WD repeat-containing 1 (ROHU_006831) in Labeo rohita [A0A498MMT5]

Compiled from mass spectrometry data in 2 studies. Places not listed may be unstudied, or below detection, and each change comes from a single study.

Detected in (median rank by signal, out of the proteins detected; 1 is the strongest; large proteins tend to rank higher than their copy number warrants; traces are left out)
- intestine  rank 270 of 2000 (1 study)
- kidney (Labeo rohita with Edwardsiella tarda)  rank 260 of 660 (1 study)
- kidney  rank 450 of 820 (1 study)